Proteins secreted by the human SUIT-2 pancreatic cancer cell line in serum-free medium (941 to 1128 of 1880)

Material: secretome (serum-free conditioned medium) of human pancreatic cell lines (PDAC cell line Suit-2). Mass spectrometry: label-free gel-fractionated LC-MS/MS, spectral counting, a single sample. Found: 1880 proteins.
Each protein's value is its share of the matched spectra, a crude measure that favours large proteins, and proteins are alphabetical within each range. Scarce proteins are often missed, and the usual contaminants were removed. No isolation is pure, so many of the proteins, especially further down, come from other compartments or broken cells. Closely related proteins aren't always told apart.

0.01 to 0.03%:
gene name,usual location
ABCF1,cytoplasm and nucleus
ACBD3,Golgi and mitochondrion
ACP1,cytoplasm
ACTR1A,cytoplasm and cytoskeleton
ADAM15,endomembrane system and cell junction
ADK,nucleus and cytoplasm
ADSL,
AGR2,secreted and endoplasmic reticulum
AHSA1,cytoplasm and cytosol
ALYREF,nucleus and cytoplasm
ANXA7,
AP2A1,cell membrane and membrane
API5,nucleus and cytoplasm
ARMT1,
ARPC4,cytoplasm and cytoskeleton
ASL,
ASS1,cytoplasm and cytosol
ATP1A1/ATP1A3/ATP1A2/…,cell membrane and basolateral cell membrane
ATP6V1C1/ATP6V1C2,cytoplasmic vesicle and secretory vesicle
B3GNT3,Golgi
BANF1,nucleus and chromosome
BCCIP,nucleus and cytoplasm
BMP1/TLL2/TLL1,Golgi and secreted
BOLA2,cytoplasm and nucleus
BZW2,cytoplasm
C11orf54,nucleus and cytoplasm
C1GALT1C1,membrane
C1R,secreted and cell surface
CALB2/CALB1,synapse and cell projection
CBFB,nucleus
CBR3,cytoplasm
CBS,cytoplasm and nucleus
CD59,cell membrane and secreted
CDC37,cytoplasm
CDCP1,cell membrane and secreted
CHIA,secreted and cytoplasm
CHST10,Golgi
CHST11,Golgi
CLIP1,cytoplasm and cytoskeleton
CMBL,cytoplasm and cytosol
CNDP2,cytoplasm
COL12A1,secreted and extracellular space
COL5A1,secreted and extracellular space
COPS4,cytoplasm and nucleus
CPE,cytoplasmic vesicle and secretory vesicle
CPQ,endoplasmic reticulum and Golgi
CSTF1,nucleus
CUTC,cytoplasm and nucleus
CYB5R2,
DDX6,cytoplasm and p-body
DIS3,cytoplasm and nucleus
DNAJC7,cytoplasm and nucleus
DNASE2,lysosome
DPP7,lysosome and cytoplasmic vesicle
DRG1,nucleus and cytoplasm
DTYMK,
DYNC1H1,cytoplasm and cytoskeleton
EFHD2/EFHD1,membrane raft
EFNA5,cell membrane and membrane
EIF1/EIF1B,cytoplasm
EIF1AX,cytoplasm
EIF4E,cytoplasm and p-body
ELOC,nucleus
EPB41L1,cytoplasm and cytoskeleton
EPDR1,lysosome and secreted
ERH,nucleus
ERO1A,endoplasmic reticulum and Golgi
ERP29,endoplasmic reticulum and melanosome
ERP44,endoplasmic reticulum
EXT1,Golgi and endoplasmic reticulum
EXTL2,endoplasmic reticulum and secreted
FAH,
FGFR4,cell membrane and endosome
FLII,nucleus and cytoplasm
FXYD2,membrane
G3BP2,cytoplasm and stress granule
GALNT18,Golgi
GBP2,cytoplasmic vesicle membrane and Golgi
GEMIN5,nucleus and nucleoplasm
GFUS,
GLG1,Golgi and cytoplasm
GNB1,
GNPTG,secreted and Golgi
GPS1,cytoplasm and nucleus
GTF2I/GTF2IRD2/GTF2IRD2B,cytoplasm and nucleus
H2AC14/H2AC12/H2AJ/…,nucleus and chromosome
H6PD,endoplasmic reticulum
HAGH,mitochondrion and cytoplasm
HAVCR1,cell membrane
HMBS,cytoplasm and cytosol
INS/INS-IGF2,secreted
IPO4,cytoplasm and nucleus
LACTB2,mitochondrion
LSM2,nucleus
MACROH2A1,nucleus and chromosome
MARCKS,cell membrane and cytoplasm
METAP2,cytoplasm
MICB,cell membrane
MMP2,secreted and extracellular space
MOV10,cytoplasm and p-body
MRC2,membrane
MRTO4,nucleus and nucleolus
MTPN,cytoplasm and nucleus
MTREX,nucleus and nucleoplasm
NACA/NACA4P,cytoplasm and nucleus
NAP1L1,nucleus and melanosome
NCAPG,nucleus and cytoplasm
NEDD8,nucleus
NHLRC2,cytoplasm and cytosol
NIBAN1,cytoplasm and membrane
NSF,cytoplasm
NSFL1C,nucleus and Golgi
PAFAH1B3,cytoplasm
PCOLCE2,secreted
PFDN5,nucleus and cytoplasm
PITPNB,Golgi and endoplasmic reticulum
PNLIP,secreted
PPAT,
PPIL3,
PPP2R2A/PPP2R2B/PPP2R2D,
PRPF19,nucleus and nucleoplasm
PRPS1,
PSMC4,cytoplasm and nucleus
PSMD5,
PSMD9,
PTGFRN,endoplasmic reticulum and Golgi
PTGR1,cytoplasm
PTMS,
PTX3,secreted
PURB/PURG,nucleus
RAB1A,Golgi and endoplasmic reticulum
RAE1,cytoplasm and nucleus
RANBP3,cytoplasm and nucleus
RANGAP1,cytoplasm and nucleus
RAP1GDS1,cytoplasm and cytosol
RBM12,nucleus
RBM3,nucleus and cytoplasm
RHOA,cell membrane and cytoplasm
RNASE4,secreted
ROCK1,cytoplasm and cytoskeleton
RPA1,nucleus and pml body
RPL14,cytoplasm
RPL15,cytoplasm
RPL18,cytoplasm and cytosol
RPL21,cytoplasm and cytosol
RPL23,cytoplasm
RPL23A,cytoplasm and nucleus
RPL27,cytoplasm and cytosol
RPL28,cytoplasm
RPL8,cytoplasm
RPS14,cytoplasm and nucleus
RPS15A,cytoplasm and nucleus
RPS17,cytoplasm and nucleus
RPS20,cytoplasm
RPS21,cytoplasm and cytosol
RPS28,cytoplasm and cytosol
RPS7,cytoplasm and cytoskeleton
S100A13,cytoplasm and secreted
SDHA,mitochondrion
SEC13,cytoplasmic vesicle and copii-coated vesicle membrane
SEMA3B,secreted and endoplasmic reticulum
SF1,nucleus
SGTA,cytoplasm and nucleus
SH3BGRL,cytoplasm and cytosol
SHMT1,cytoplasm
SHTN1,perikaryon and cell projection
SMS,
SNRNP70,nucleus and nucleoplasm
SNRPD3,cytoplasm and cytosol
SNRPF,cytoplasm and cytosol
SORD,mitochondrion and cell projection
SPP1,secreted
SRM,
SRSF9,nucleus
SUGT1,cytoplasm and nucleus
TGM2/TGM4,cytoplasm and cytosol
TMEM132A,Golgi and endoplasmic reticulum
TNFRSF12A,membrane
TNPO3,nucleus and cytoplasm
TPR,nucleus and nuclear pore complex
TUBB3,cytoplasm and cytoskeleton
U2AF2,nucleus
UBQLN1/UBQLN4,cytoplasm and nucleus
USP15,cytoplasm and nucleus
VASP,cytoplasm and cytoskeleton
VBP1,cytoplasm and nucleus
XPO5,nucleus and cytoplasm
ZPR1,nucleus and nucleolus